## Embryogenesis-like protein (EML), Arabidopsis thaliana

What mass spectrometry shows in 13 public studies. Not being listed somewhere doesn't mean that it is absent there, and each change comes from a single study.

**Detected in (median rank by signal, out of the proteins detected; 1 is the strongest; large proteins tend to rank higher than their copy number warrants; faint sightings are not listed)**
leaf  rank 1100 of 2800 (3 studies, 1000 to 1600)
cultured cells  rank 1500 of 3500 (3 studies, 1200 to 2400)
mature pollen  rank 1800 of 3700 (1 study)
seedling  rank 2200 of 5600 (4 studies, 1800 to 2800)

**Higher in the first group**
nitrogen starvation vs control with nitrogen, in Arabidopsis thaliana Col-0 plants: 1.6× (n=4)

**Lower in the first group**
48 h white light vs 0 h (etiolated), in whole seedlings of Arabidopsis thaliana Col-0 grown 3 days in the dark: 2.2× (n=3)
72 h white light vs 0 h (etiolated), in whole seedlings of Arabidopsis thaliana Col-0 grown 3 days in the dark: 1.9× (n=3)
96 h white light vs 0 h (etiolated), in whole seedlings of Arabidopsis thaliana Col-0 grown 3 days in the dark: 1.8× (n=3)

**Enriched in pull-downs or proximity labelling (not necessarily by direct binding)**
MTF BirA mitochondrial pull-down vs wild-type control pull-down, in streptavidin pull-downs of mitochondria from Arabidopsis thaliana root cell cultures: 3.9× (n=3)